**Proteome of PBS-injected mouse organotypic hippocampal slice cultures, 24 h after injection (1 to 441 of 1767)**

Hippocampal slices from postnatal day 6–8 C57BL/6 mouse pups were kept as organotypic cultures for about a week and then injected with PBS alone. This sham injection is the control for transduction with a Sindbis viral vector. Slices were collected 24 h later and their total protein was analysed by label-free mass spectrometry.

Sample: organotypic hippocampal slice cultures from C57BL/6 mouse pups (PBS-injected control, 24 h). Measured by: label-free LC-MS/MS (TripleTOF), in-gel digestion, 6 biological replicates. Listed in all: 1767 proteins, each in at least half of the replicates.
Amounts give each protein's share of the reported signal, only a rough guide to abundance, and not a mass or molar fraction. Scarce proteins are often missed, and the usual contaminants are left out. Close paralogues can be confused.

rank,symbol,description,amount (ppm),found_in
1,Gfap,Glial fibrillary acidic protein,52000,6/6
2,Tuba1b,Tubulin alpha-1B chain,35000,6/6
3,Actg1,"Actin, cytoplasmic 2",33000,6/6
4,Tubb4b,Tubulin beta-4B chain,29000,6/6
5,Sptan1,"Spectrin alpha chain, non-erythrocytic 1",21000,6/6
6,Vim,Vimentin,21000,6/6
7,Ckb,Creatine kinase B-type,18000,6/6
8,Cltc,Clathrin heavy chain 1,14000,6/6
9,Atp1a2,Sodium/potassium-transporting ATPase subunit alpha-2,13000,6/6
10,Hspa8,Heat shock cognate 71 kDa protein,13000,6/6
11,Atp5f1a,"ATP synthase F(1) complex subunit alpha, mitochondrial",12000,6/6
12,Sptbn1,"Spectrin beta chain, non-erythrocytic 1",11000,6/6
13,Atp5f1b,"ATP synthase F(1) complex catalytic subunit beta, mitochondrial",10000,6/6
14,Hsp90ab1,Heat shock protein HSP 90-beta,9800,6/6
15,Tubb2a,Tubulin beta-2A chain,9600,6/6
16,Prdx6,Peroxiredoxin-6,9000,6/6
17,Aldoc,Fructose-bisphosphate aldolase C,8700,6/6
18,Tuba1a/Tuba3a,Tubulin alpha-1A chain,8600,6/6
19,H4c1,Histone H4,7700,6/6
20,Slc25a4,ADP/ATP translocase 1,7600,6/6
21,Gapdh,Glyceraldehyde-3-phosphate dehydrogenase,7400,6/6
22,Fasn,Fatty acid synthase,6700,6/6
23,Eno1,Alpha-enolase,6600,6/6
24,Aldh1l1,Cytosolic 10-formyltetrahydrofolate dehydrogenase,6500,6/6
25,Aco2,"Aconitate hydratase, mitochondrial",6200,6/6
26,Dpysl2,Dihydropyrimidinase-related protein 2,6000,6/6
27,Pygb,"Glycogen phosphorylase, brain form",5900,6/6
28,Dync1h1,Cytoplasmic dynein 1 heavy chain 1,5800,6/6
29,Pkm,Pyruvate kinase PKM,5700,6/6
30,Camk2a,Calcium/calmodulin-dependent protein kinase type II subunit alpha,5600,6/6
31,Eef1a1,Elongation factor 1-alpha 1,5300,6/6
32,Mdh2,"Malate dehydrogenase, mitochondrial",5100,6/6
33,Hist1h2bp/H2bc12/H2bc4/…,Histone H2B type 1-P,5100,6/6
34,Ywhae,14-3-3 protein epsilon,5000,6/6
35,Slc1a2,Excitatory amino acid transporter 2,5000,6/6
36,Vcp,Transitional endoplasmic reticulum ATPase,4900,6/6
37,Uba1,Ubiquitin-like modifier-activating enzyme 1,4800,6/6
38,Gstm1,Glutathione S-transferase Mu 1,4700,6/6
39,Ppia,Peptidyl-prolyl cis-trans isomerase A,4600,6/6
40,Gpi,Glucose-6-phosphate isomerase,4500,6/6
41,Slc1a3,Excitatory amino acid transporter 1,4500,6/6
42,Ywhaz,14-3-3 protein zeta/delta,4200,6/6
43,Glud1,"Glutamate dehydrogenase 1, mitochondrial",4100,6/6
44,Crmp1,Dihydropyrimidinase-related protein 1,4100,6/6
45,Pgk1,Phosphoglycerate kinase 1,3900,6/6
46,Vdac1,Non-selective voltage-gated ion channel VDAC1,3800,6/6
47,Eef2,Elongation factor 2,3600,6/6
48,Uba52/Rps27a/Ubb,Ubiquitin-ribosomal protein eL40 fusion protein,3500,6/6
49,Atp1a3,Sodium/potassium-transporting ATPase subunit alpha-3,3500,6/6
50,Dnm1,Dynamin-1,3500,6/6
51,Cfl1,Cofilin-1,3400,6/6
52,Hk1,Hexokinase-1,3400,6/6
53,Tubb3,Tubulin beta-3 chain,3200,6/6
54,Gdi1,Rab GDP dissociation inhibitor alpha,3200,6/6
55,Gnao1,Guanine nucleotide-binding protein G(o) subunit alpha,3100,6/6
56,Cs,"Citrate synthase, mitochondrial",3000,6/6
57,Rps25,Small ribosomal subunit protein eS25,2900,6/6
58,Hsp90aa1,Heat shock protein HSP 90-alpha,2900,6/6
59,Myh10,Myosin-10,2700,6/6
60,Aldoa,Fructose-bisphosphate aldolase A,2700,6/6
61,Calm1,Calmodulin,2700,6/6
62,H2ac12/H2aj/H2ac15/…,Histone H2A type 1-H,2700,6/6
63,Tubb5,Tubulin beta-5 chain,2600,6/6
64,Ap2b1,AP-2 complex subunit beta,2600,6/6
65,Nsf,Vesicle-fusing ATPase,2600,6/6
66,Atp2b1,Plasma membrane calcium-transporting ATPase 1,2500,6/6
67,Ldha,L-lactate dehydrogenase A chain,2500,6/6
68,Atp6v1a,V-type proton ATPase catalytic subunit A,2500,6/6
69,Ncam1,"Isoform of P13595, Neural cell adhesion molecule 1",2400,6/6
70,Ank2,Ankyrin-2,2400,6/6
71,Ap2a2,AP-2 complex subunit alpha-2,2400,6/6
72,Msn,Moesin,2300,6/6
73,Tpi1,Triosephosphate isomerase,2300,6/6
74,Mdh1,"Malate dehydrogenase, cytoplasmic",2300,6/6
75,Pgam1,Phosphoglycerate mutase 1,2300,6/6
76,Ldhb,L-lactate dehydrogenase B chain,2200,6/6
77,Dpysl3,Dihydropyrimidinase-related protein 3,2200,6/6
78,Hspd1,"60 kDa heat shock protein, mitochondrial",2200,6/6
79,Hadha,"Trifunctional enzyme subunit alpha, mitochondrial",2200,6/6
80,Map1b,Microtubule-associated protein 1B,2100,6/6
81,Actn4,Alpha-actinin-4,2100,6/6
82,Hspa4,Heat shock 70 kDa protein 4,2100,6/6
83,Prdx1,Peroxiredoxin-1,2100,6/6
84,Sptbn2,Protein Sptbn2,2100,6/6
85,Ncdn,Neurochondrin,2100,6/6
86,Anxa5,Annexin A5,2100,6/6
87,Tf,Serotransferrin,2000,6/6
88,Ctsd,Cathepsin D,2000,6/6
89,Ndrg2,Protein NDRG2,2000,6/6
90,Nme2,Nucleoside diphosphate kinase B,2000,6/6
91,Prdx2,Peroxiredoxin-2,2000,6/6
92,Hspa5,Endoplasmic reticulum chaperone BiP,2000,6/6
93,Map2,Microtubule-associated protein 2,2000,6/6
94,Pdia3,Protein disulfide-isomerase A3,2000,6/6
95,Ppp2r1a,Serine/threonine-protein phosphatase 2A 65 kDa regulatory subunit A alpha isoform,2000,6/6
96,Cand1,Cullin-associated NEDD8-dissociated protein 1,2000,6/6
97,Dhrs1,Dehydrogenase/reductase SDR family member 1,1900,6/6
98,Tkt,Transketolase,1900,6/6
99,Ppp3ca,Protein phosphatase 3 catalytic subunit alpha,1900,6/6
100,Arf1/Arf3/Arf2,ADP-ribosylation factor 1,1900,6/6
101,Cse1l,Exportin-2,1900,6/6
102,Atp1b1,Sodium/potassium-transporting ATPase subunit beta-1,1800,6/6
103,Cntn1,Contactin-1,1800,6/6
104,Oxct1,"Succinyl-CoA:3-ketoacid coenzyme A transferase 1, mitochondrial",1800,6/6
105,Prdx5,"Peroxiredoxin-5, mitochondrial",1800,6/6
106,Crym,Ketimine reductase mu-crystallin,1800,6/6
107,Hsp90b1,Endoplasmin,1700,6/6
108,Syn1,Synapsin-1,1700,6/6
109,Plec,Plectin,1700,6/6
110,Pc,"Pyruvate carboxylase, mitochondrial",1700,6/6
111,Atp5po,"ATP synthase peripheral stalk subunit OSCP, mitochondrial",1700,6/6
112,Npepps,Puromycin-sensitive aminopeptidase,1600,6/6
113,Myh9,Myosin-9,1600,6/6
114,H2az2/H2az1,Histone H2A.V,1500,6/6
115,Got2,"Aspartate aminotransferase, mitochondrial",1500,6/6
116,Slc25a5,ADP/ATP translocase 2,1500,6/6
117,Pebp1,Phosphatidylethanolamine-binding protein 1,1500,6/6
118,Flnc,Filamin-C,1500,6/6
119,Got1,"Aspartate aminotransferase, cytoplasmic",1500,6/6
120,Gdi2,Rab GDP dissociation inhibitor beta,1500,6/6
121,Atp1a1,Sodium/potassium-transporting ATPase subunit alpha-1,1500,6/6
122,Snap91,Clathrin coat assembly protein AP180,1500,6/6
123,Matr3,Matrin-3,1400,6/6
124,Fabp7,"Fatty acid-binding protein, brain",1400,6/6
125,Immt,MICOS complex subunit Mic60,1400,6/6
126,Cap1,Adenylyl cyclase-associated protein 1,1400,6/6
127,Map1a,Microtubule-associated protein 1A,1400,6/6
128,Flna,Filamin-A,1400,6/6
129,Ywhag,14-3-3 protein gamma,1400,6/6
130,Acly,ATP-citrate synthase,1300,6/6
131,Tnr,Tenascin-R,1300,6/6
132,Eno2,Gamma-enolase,1300,6/6
133,Pzp,Pregnancy zone protein,1300,6/6
134,Cyfip2,Cytoplasmic FMR1-interacting protein 2,1300,6/6
135,Hnrnpu,Heterogeneous nuclear ribonucleoprotein U,1300,6/6
136,Ogdh,2-oxoglutarate dehydrogenase complex component E1,1300,6/6
137,Hspa9,"Stress-70 protein, mitochondrial",1300,6/6
138,Slc25a12,"Electrogenic aspartate/glutamate antiporter SLC25A12, mitochondrial",1300,6/6
139,Atp2a2,Sarcoplasmic/endoplasmic reticulum calcium ATPase 2,1200,6/6
140,Idh1,Isocitrate dehydrogenase [NADP] cytoplasmic,1200,6/6
141,Eif4a1,Eukaryotic initiation factor 4A-I,1200,6/6
142,Hnrnpa2b1,Heterogeneous nuclear ribonucleoproteins A2/B1,1200,6/6
143,Stxbp1,Syntaxin-binding protein 1,1200,6/6
144,Tubb4a,Tubulin beta-4A chain,1200,6/6
145,Pfkm,"ATP-dependent 6-phosphofructokinase, muscle type",1200,6/6
146,Kpnb1,Importin subunit beta-1,1200,6/6
147,Dclk1,Serine/threonine-protein kinase DCLK1,1200,6/6
148,Psat1,Phosphoserine aminotransferase,1100,6/6
149,Ap2a1,AP-2 complex subunit alpha-1,1100,6/6
150,Camk2b,Calcium/calmodulin-dependent protein kinase type II subunit beta,1100,6/6
151,Vdac2,Non-selective voltage-gated ion channel VDAC2,1100,6/6
152,Rtn4,Reticulon-4,1100,6/6
153,Camkv,CaM kinase-like vesicle-associated protein,1100,6/6
154,Tuba4a,Tubulin alpha-4A chain,1100,6/6
155,Fabp5,Fatty acid-binding protein 5,1100,6/6
156,Nckap1,Nck-associated protein 1,1100,6/6
157,Eef1g,Elongation factor 1-gamma,1100,6/6
158,Pfn1,Profilin-1,1100,6/6
159,Idh3a,"Isocitrate dehydrogenase [NAD] subunit alpha, mitochondrial",1100,6/6
160,Hnrnpk,Heterogeneous nuclear ribonucleoprotein K,1100,6/6
161,Ctsb,Cathepsin B,1100,6/6
162,Uqcrc2,"Cytochrome b-c1 complex subunit 2, mitochondrial",1100,6/6
163,Cct2,T-complex protein 1 subunit beta,1100,6/6
164,Syn2,Synapsin-2,1100,6/6
165,Anxa6,Annexin A6,1100,6/6
166,Capza2,F-actin-capping protein subunit alpha-2,1000,6/6
167,Vcl,Vinculin,1000,6/6
168,Dbi,Acyl-CoA-binding protein,1000,6/6
169,Mtco2,Cytochrome c oxidase subunit 2,1000,6/6
170,Gpd2,"Glycerol-3-phosphate dehydrogenase, mitochondrial",1000,6/6
171,Ncl,Nucleolin,1000,6/6
172,Snd1,Staphylococcal nuclease domain-containing protein 1,1000,6/6
173,Cct8,T-complex protein 1 subunit theta,1000,6/6
174,Actn1,Alpha-actinin-1,990,6/6
175,Rps9,Small ribosomal subunit protein uS4,980,6/6
176,Myo5a,Unconventional myosin-Va,970,6/6
177,Nefm,Neurofilament medium polypeptide,970,6/6
178,Ezr,Ezrin,970,6/6
179,Ddah1,"N(G),N(G)-dimethylarginine dimethylaminohydrolase 1",970,6/6
180,Dld,"Dihydrolipoyl dehydrogenase, mitochondrial",960,6/6
181,Gnb1,Guanine nucleotide-binding protein G(I)/G(S)/G(T) subunit beta-1,960,6/6
182,Acat1,"Acetyl-CoA acetyltransferase, mitochondrial",960,6/6
183,Ndufs1,"NADH-ubiquinone oxidoreductase 75 kDa subunit, mitochondrial",960,6/6
184,Rab6b,Ras-related protein Rab-6B,950,6/6
185,Acsbg1,Long-chain-fatty-acid--CoA ligase ACSBG1,950,6/6
186,Cadps,Calcium-dependent secretion activator 1,950,6/6
187,Cct4,T-complex protein 1 subunit delta,940,6/6
188,Uqcrc1,"Cytochrome b-c1 complex subunit 1, mitochondrial",940,6/6
189,Pfkp,"ATP-dependent 6-phosphofructokinase, platelet type",940,6/6
190,Ywhah,14-3-3 protein eta,930,6/6
191,Phb1,Prohibitin 1,900,6/6
192,Cycs,"Cytochrome c, somatic",900,6/6
193,Thy1,Thy-1 membrane glycoprotein,900,6/6
194,Canx,Calnexin,900,6/6
195,Rps3,Small ribosomal subunit protein uS3,890,6/6
196,Cnp,"2',3'-cyclic-nucleotide 3'-phosphodiesterase",890,6/6
197,Slc25a3,Solute carrier family 25 member 3,880,6/6
198,Rpsa,Small ribosomal subunit protein uS2,870,6/6
199,Amph,Amphiphysin,870,6/6
200,Arpc4,Actin-related protein 2/3 complex subunit 4,870,6/6
201,Rps13,Small ribosomal subunit protein uS15,860,6/6
202,Usp5,Ubiquitin carboxyl-terminal hydrolase 5,860,6/6
203,Arpc2,Actin-related protein 2/3 complex subunit 2,850,6/6
204,Ppib,Peptidyl-prolyl cis-trans isomerase B,840,6/6
205,Tln1,Talin-1,840,6/6
206,Sfpq,"Splicing factor, proline- and glutamine-rich",840,6/6
207,Pdhb,"Pyruvate dehydrogenase E1 component subunit beta, mitochondrial",840,6/6
208,Wdr1,WD repeat-containing protein 1,840,6/6
209,Ywhab,14-3-3 protein beta/alpha,830,6/6
210,Dhx9,ATP-dependent RNA helicase A,830,6/6
211,Atp1b2,Sodium/potassium-transporting ATPase subunit beta-2,830,6/6
212,Rps7,Small ribosomal subunit protein eS7,830,6/6
213,Phb2,Prohibitin-2,830,6/6
214,Dlat,"Dihydrolipoyllysine-residue acetyltransferase component of pyruvate dehydrogenase complex, mitochondrial",820,6/6
215,Fscn1,Fascin,810,6/6
216,Acsl6,Long-chain-fatty-acid--CoA ligase 6,810,6/6
217,Oat,"Ornithine aminotransferase, mitochondrial",800,6/6
218,Vps35,Vacuolar protein sorting-associated protein 35,790,6/6
219,Gria2,Glutamate receptor 2,790,6/6
220,Lrp1,Prolow-density lipoprotein receptor-related protein 1,790,6/6
221,Kif5b,Kinesin-1 heavy chain,780,6/6
222,Tubb6,Tubulin beta-6 chain,780,5/6
223,Syt1,Synaptotagmin-1,780,6/6
224,Atp5f1c,"ATP synthase F(1) complex subunit gamma, mitochondrial",780,6/6
225,Bdh1,"D-beta-hydroxybutyrate dehydrogenase, mitochondrial",780,6/6
226,Dbn1,Drebrin,780,6/6
227,Arhgdia,Rho GDP-dissociation inhibitor 1,780,6/6
228,Ide,Insulin-degrading enzyme,770,6/6
229,Eif3a,Eukaryotic translation initiation factor 3 subunit A,770,6/6
230,Dpysl5,Dihydropyrimidinase-related protein 5,750,6/6
231,Add1,Alpha-adducin,740,6/6
232,Atp6v0a1,V-type proton ATPase 116 kDa subunit a 1,730,6/6
233,Myo6,Unconventional myosin-VI,720,6/6
234,Copa,Coatomer subunit alpha,720,6/6
235,Rab11b/Rab11a,Ras-related protein Rab-11B,720,6/6
236,Lrpprc,"Leucine-rich PPR motif-containing protein, mitochondrial",710,6/6
237,Ina,Alpha-internexin,700,6/6
238,Atp5pd,"ATP synthase peripheral stalk subunit d, mitochondrial",700,6/6
239,Atp5pb,"ATP synthase peripheral stalk subunit b, mitochondrial",700,6/6
240,Actr1b,Beta-centractin,700,6/6
241,Hpca,Neuron-specific calcium-binding protein hippocalcin,690,6/6
242,Gsn,Gelsolin,690,6/6
243,Sdha,"Succinate dehydrogenase [ubiquinone] flavoprotein subunit, mitochondrial",680,6/6
244,Septin7,Septin-7,680,6/6
245,Idh2,"Isocitrate dehydrogenase [NADP], mitochondrial",680,6/6
246,Cct3,T-complex protein 1 subunit gamma,680,6/6
247,Letm1,Mitochondrial proton/calcium exchanger protein,680,6/6
248,Abat,"4-aminobutyrate aminotransferase, mitochondrial",680,6/6
249,Otub1,Ubiquitin thioesterase OTUB1,680,6/6
250,Uchl1,Ubiquitin carboxyl-terminal hydrolase isozyme L1,670,6/6
251,Pabpc1,Polyadenylate-binding protein 1,670,6/6
252,Atp6v1b2,"V-type proton ATPase subunit B, brain isoform",670,6/6
253,Hspb1,Heat shock protein beta-1,670,6/6
254,Cyb5r3,NADH-cytochrome b5 reductase 3,660,6/6
255,Psmd1,26S proteasome non-ATPase regulatory subunit 1,660,6/6
256,Acot7,Cytosolic acyl coenzyme A thioester hydrolase,660,6/6
257,Opa1,"Dynamin-like GTPase OPA1, mitochondrial",660,6/6
258,Pea15,Astrocytic phosphoprotein PEA-15,660,6/6
259,Cct6a,T-complex protein 1 subunit zeta,660,6/6
260,Psmd2,26S proteasome non-ATPase regulatory subunit 2,660,6/6
261,Phgdh,D-3-phosphoglycerate dehydrogenase,660,6/6
262,Mbp,Myelin basic protein,660,6/6
263,Tnc,Tenascin,660,6/6
264,Sod1,Superoxide dismutase [Cu-Zn],650,6/6
265,Gstp1/Gstp2,Glutathione S-transferase P 1,650,6/6
266,Rab7a,Ras-related protein Rab-7a,650,6/6
267,Cox4i1,"Cytochrome c oxidase subunit 4 isoform 1, mitochondrial",650,6/6
268,Acox1,Peroxisomal acyl-coenzyme A oxidase 1,650,6/6
269,Rps8,Small ribosomal subunit protein eS8,650,6/6
270,Parva,Alpha-parvin,640,5/6
271,Map4,Microtubule-associated protein 4,640,6/6
272,Glul,Glutamine synthetase,640,6/6
273,Eef1a2,Elongation factor 1-alpha 2,640,6/6
274,Slc25a11,Mitochondrial 2-oxoglutarate/malate carrier protein,630,6/6
275,Fh,"Fumarate hydratase, mitochondrial",630,6/6
276,Tpp2,Tripeptidyl-peptidase 2,630,6/6
277,Rab1b,Ras-related protein Rab-1B,630,6/6
278,Tcp1,T-complex protein 1 subunit alpha,630,6/6
279,Gstm5,Glutathione S-transferase Mu 5,620,6/6
280,Hars1,"Histidine--tRNA ligase, cytoplasmic",620,6/6
281,Hyou1,Hypoxia up-regulated protein 1,620,6/6
282,Eprs1,Bifunctional glutamate/proline--tRNA ligase,620,6/6
283,Slc3a2,Amino acid transporter heavy chain SLC3A2,610,6/6
284,Hspa12a,Heat shock 70 kDa protein 12A,610,6/6
285,Dpysl4,Dihydropyrimidinase-related protein 4,610,6/6
286,Syngap1,Ras/Rap GTPase-activating protein SynGAP,610,6/6
287,S100a4,Protein S100-A4,610,6/6
288,Prdx4,Peroxiredoxin-4,610,6/6
289,Hsd17b4,Peroxisomal multifunctional enzyme type 2,600,6/6
290,Ckmt1,"Creatine kinase U-type, mitochondrial",600,6/6
291,Atp6v1e1,V-type proton ATPase subunit E 1,590,6/6
292,Atp6v1c1,V-type proton ATPase subunit C 1,590,6/6
293,Rpl6,Large ribosomal subunit protein eL6,590,6/6
294,Rps16,Small ribosomal subunit protein uS9,580,6/6
295,Atp2b2,Plasma membrane calcium-transporting ATPase 2,580,6/6
296,Mthfd1,"C-1-tetrahydrofolate synthase, cytoplasmic",570,6/6
297,Gnaq,Guanine nucleotide-binding protein G(q) subunit alpha,570,6/6
298,Ugp2,UTP--glucose-1-phosphate uridylyltransferase,570,6/6
299,Ap2m1,AP-2 complex subunit mu,570,6/6
300,Macf1,"Microtubule-actin cross-linking factor 1, isoforms 1/2/3/4",570,6/6
301,Ddx39b,Spliceosome RNA helicase Ddx39b,560,6/6
302,Atp6v1h,V-type proton ATPase subunit H,560,6/6
303,Hnrnpa3,Heterogeneous nuclear ribonucleoprotein A3,560,6/6
304,Rtn1,Reticulon-1,560,6/6
305,Ndufa9,"NADH dehydrogenase [ubiquinone] 1 alpha subcomplex subunit 9, mitochondrial",560,6/6
306,Ap1b1,AP-1 complex subunit beta-1,560,6/6
307,Rpl4,Large ribosomal subunit protein uL4,550,6/6
308,Rida,2-iminobutanoate/2-iminopropanoate deaminase,550,6/6
309,Actr3,Actin-related protein 3,550,6/6
310,Asrgl1,Isoaspartyl peptidase/L-asparaginase,550,6/6
311,Cd109,CD109 antigen,540,6/6
312,Aldh2,"Aldehyde dehydrogenase, mitochondrial",540,6/6
313,Dctn1,Dynactin subunit 1,540,6/6
314,Rps4x,Small ribosomal subunit protein eS4,540,6/6
315,G6pdx,Glucose-6-phosphate 1-dehydrogenase X,530,6/6
316,Dnm2,Dynamin-2,530,6/6
317,Cct5,T-complex protein 1 subunit epsilon,530,6/6
318,Rab10,Ras-related protein Rab-10,520,6/6
319,Hsph1,Heat shock protein 105 kDa,520,6/6
320,P4hb,Protein disulfide-isomerase,520,6/6
321,Fn1,Fibronectin,520,6/6
322,Pdia6,Protein disulfide-isomerase A6,510,6/6
323,Hnrnph1,Heterogeneous nuclear ribonucleoprotein H,510,6/6
324,Tpt1,Translationally-controlled tumor protein,510,6/6
325,Myo18a,Unconventional myosin-XVIIIa,510,6/6
326,Me1,NADP-dependent malic enzyme,510,6/6
327,Nrcam,Neuronal cell adhesion molecule,510,6/6
328,Rab2a,Ras-related protein Rab-2A,500,6/6
329,Hspe1,"10 kDa heat shock protein, mitochondrial",500,6/6
330,Ganab,Neutral alpha-glucosidase AB,500,6/6
331,Ywhaq,14-3-3 protein theta,500,6/6
332,Anxa2,Annexin A2,490,6/6
333,Rab3a,Ras-related protein Rab-3A,490,6/6
334,Rpl13,Large ribosomal subunit protein eL13,490,6/6
335,Rplp0,Large ribosomal subunit protein uL10,490,6/6
336,Hadhb,"Trifunctional enzyme subunit beta, mitochondrial",480,6/6
337,Plxna4,Plexin-A4,480,6/6
338,Psmb1,Proteasome subunit beta type-1,480,6/6
339,Agl,Protein Agl,470,6/6
340,Nfasc,Neurofascin,470,6/6
341,Rad23b,UV excision repair protein RAD23 homolog B,470,6/6
342,Gpd1,"Glycerol-3-phosphate dehydrogenase [NAD(+)], cytoplasmic",470,6/6
343,Rps18,Small ribosomal subunit protein uS13,470,6/6
344,H3-3a/H3c2/H3c1/…,Histone H3.3,460,6/6
345,Rac1/Rac2,Ras-related C3 botulinum toxin substrate 1,460,6/6
346,Actr2,Actin-related protein 2,460,6/6
347,Ndufa4,Cytochrome c oxidase subunit NDUFA4,460,6/6
348,Dpp6,A-type potassium channel modulatory protein DPP6,460,6/6
349,Prkcg,Protein kinase C gamma type,460,6/6
350,Hsd17b10,3-hydroxyacyl-CoA dehydrogenase type-2,460,6/6
351,Dnm1l,Dynamin-1-like protein,460,6/6
352,Tufm,"Elongation factor Tu, mitochondrial",460,6/6
353,A2m,Alpha-2-macroglobulin-P,460,6/6
354,Nefl,Neurofilament light polypeptide,460,6/6
355,Hnrnpd,Heterogeneous nuclear ribonucleoprotein D0,460,6/6
356,Cyc1,"Cytochrome c1, heme protein, mitochondrial",450,6/6
357,Ctnnb1,Catenin beta-1,450,6/6
358,Idh3b,Isocitrate dehydrogenase,450,6/6
359,Calr,Calreticulin,450,6/6
360,Ipo5,Importin-5,440,6/6
361,Aco1,Cytoplasmic aconitate hydratase,440,6/6
362,Hspa2,Heat shock-related 70 kDa protein 2,440,6/6
363,Tpm3,Tropomyosin alpha-3 chain,440,6/6
364,Hp,Haptoglobin,430,6/6
365,Atp6v0d1,V-type proton ATPase subunit d 1,430,6/6
366,Rack1,Small ribosomal subunit protein RACK1,430,6/6
367,Ddx5,Probable ATP-dependent RNA helicase DDX5,430,6/6
368,Dlst,"Dihydrolipoyllysine-residue succinyltransferase component of 2-oxoglutarate dehydrogenase complex, mitochondrial",420,6/6
369,Etfa,"Electron transfer flavoprotein subunit alpha, mitochondrial",420,6/6
370,Ddx3y,ATP-dependent RNA helicase DDX3Y,420,6/6
371,Rps10,Small ribosomal subunit protein eS10,420,6/6
372,Cct7,T-complex protein 1 subunit eta,420,6/6
373,Vdac3,Non-selective voltage-gated ion channel VDAC3,420,6/6
374,Synj1,Synaptojanin-1,420,6/6
375,Hnrnpa1,Heterogeneous nuclear ribonucleoprotein A1,420,6/6
376,Slc4a4,Electrogenic sodium bicarbonate cotransporter 1,420,6/6
377,Rpl27,Large ribosomal subunit protein eL27,410,6/6
378,Ran,GTP-binding nuclear protein Ran,410,6/6
379,Ppa1,Inorganic pyrophosphatase,410,6/6
380,Slc12a5,Solute carrier family 12 member 5,410,6/6
381,Napb,Beta-soluble NSF attachment protein,410,6/6
382,Ddx1,ATP-dependent RNA helicase DDX1,410,6/6
383,Stx1b,Syntaxin-1B,410,6/6
384,Plp1,Myelin proteolipid protein,410,6/6
385,Slc25a22,Mitochondrial glutamate carrier 1,410,6/6
386,Atp5mf,"ATP synthase F(0) complex subunit f, mitochondrial",400,6/6
387,Cpe,Carboxypeptidase E,400,6/6
388,Rpl7a,Large ribosomal subunit protein eL8,400,6/6
389,Aars1,"Alanine--tRNA ligase, cytoplasmic",400,6/6
390,Ckap5,Cytoskeleton-associated protein 5,400,6/6
391,Hnrnpc,Heterogeneous nuclear ribonucleoproteins C1/C2,390,6/6
392,Add2,Beta-adducin,390,6/6
393,Sfxn3,Sideroflexin-3,390,6/6
394,Arhgef2,Rho guanine nucleotide exchange factor 2,390,6/6
395,Pdia4,Protein disulfide-isomerase A4,390,6/6
396,Ppp1cb,Serine/threonine-protein phosphatase PP1-beta catalytic subunit,390,6/6
397,Psmd11,26S proteasome non-ATPase regulatory subunit 11,390,6/6
398,Rap1gds1,Rap1 GTPase-GDP dissociation stimulator 1,390,6/6
399,Srcin1,SRC kinase signaling inhibitor 1,390,6/6
400,Uso1,General vesicular transport factor p115,390,6/6
401,Kif5c,Kinesin heavy chain isoform 5C,390,6/6
402,Psmd3,26S proteasome non-ATPase regulatory subunit 3,380,6/6
403,Plcb1,"1-phosphatidylinositol 4,5-bisphosphate phosphodiesterase beta-1",380,6/6
404,Hnrnpl,Heterogeneous nuclear ribonucleoprotein L,380,6/6
405,Hnrnpr,Heterogeneous nuclear ribonucleoprotein R,380,6/6
406,Aldh6a1,"Methylmalonate-semialdehyde/malonate-semialdehyde dehydrogenase [acylating], mitochondrial",370,6/6
407,Ephx1,Epoxide hydrolase 1,370,6/6
408,Lxn,Latexin,370,6/6
409,Aldh7a1,Alpha-aminoadipic semialdehyde dehydrogenase,360,6/6
410,Chl1,Neural cell adhesion molecule L1-like protein,360,6/6
411,Rab5a,Ras-related protein Rab-5A,360,6/6
412,Abcd3,ATP-binding cassette sub-family D member 3,360,6/6
413,Vars1,Valine--tRNA ligase,360,6/6
414,Lamp2,Lysosome-associated membrane glycoprotein 2,360,6/6
415,Mtch2,Mitochondrial carrier homolog 2,360,6/6
416,Rps19,Small ribosomal subunit protein eS19,360,6/6
417,Atp5mg,"ATP synthase F(0) complex subunit g, mitochondrial",360,6/6
418,Mgll,Monoglyceride lipase,360,6/6
419,Rps2,Small ribosomal subunit protein uS5,350,6/6
420,Rps15a,Small ribosomal subunit protein uS8,350,6/6
421,Hspa4l,Heat shock 70 kDa protein 4L,350,6/6
422,Eef1d,Elongation factor 1-delta,350,6/6
423,Cdc42,Cell division control protein 42 homolog,350,6/6
424,Aldh5a1,"Succinate-semialdehyde dehydrogenase, mitochondrial",350,6/6
425,Hmgcs1,"Hydroxymethylglutaryl-CoA synthase, cytoplasmic",350,6/6
426,Pgls,6-phosphogluconolactonase,350,6/6
427,Itih2,Inter-alpha-trypsin inhibitor heavy chain H2,350,6/6
428,Ube2n,Ubiquitin-conjugating enzyme E2 N,340,6/6
429,Mapk1,Mitogen-activated protein kinase 1,340,6/6
430,Psma5,Proteasome subunit alpha type-5,340,6/6
431,Rpl7,Large ribosomal subunit protein uL30,340,6/6
432,Syncrip,Heterogeneous nuclear ribonucleoprotein Q,340,6/6
433,Capzb,F-actin-capping protein subunit beta,330,6/6
434,Rpn1,Dolichyl-diphosphooligosaccharide--protein glycosyltransferase subunit 1,330,6/6
435,Rpl10a,Large ribosomal subunit protein uL1,330,6/6
436,Abhd4,(Lyso)-N-acylphosphatidylethanolamine lipase,330,6/6
437,Psma6,Proteasome subunit alpha type-6,330,6/6
438,Add3,Gamma-adducin,330,6/6
439,Psmd12,26S proteasome non-ATPase regulatory subunit 12,330,6/6
440,Psma2,Proteasome subunit alpha type-2,320,6/6
441,Xpo1,Exportin-1,320,6/6

Glial fibrillary acidic protein is the most abundant protein, ahead of tubulins and actin, and vimentin also ranks high. This fits the reactive astrocytes that build up in slice cultures. Neuronal proteins such as CaMKII alpha, dynamin-1 and the Na+/K+-ATPase alpha-3 subunit sit alongside astrocytic markers such as glutamate transporters EAAT1 and EAAT2 and Aldh1l1.